Kappa-casein (CSN3) in Bos taurus [P02668]

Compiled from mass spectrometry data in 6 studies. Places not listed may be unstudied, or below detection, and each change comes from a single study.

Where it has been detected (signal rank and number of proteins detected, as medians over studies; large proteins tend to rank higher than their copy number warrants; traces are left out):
* Brie cheese (microbial community with Bos taurus): #2 of 1400 (1 study)
* yogurt (microbial community with Bos taurus): #2 of 580 (1 study)
* sour cream (microbial community with Bos taurus): #4 of 400 (1 study)
* kefir (microbial community with Bos taurus): #6 of 390 (1 study)
* milk (Bos mutus with Bos taurus): #13 of 410 (1 study)
* milk: #18 of 400 (3 studies, 1 to 18)
* kidney: #2700 of 5200 (1 study)

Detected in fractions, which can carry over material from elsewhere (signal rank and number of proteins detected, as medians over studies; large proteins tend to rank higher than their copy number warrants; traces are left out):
* milk, extracellular vesicles: #2 of 500 (2 studies)
* infant formula, extracellular vesicles: #4 of 480 (1 study)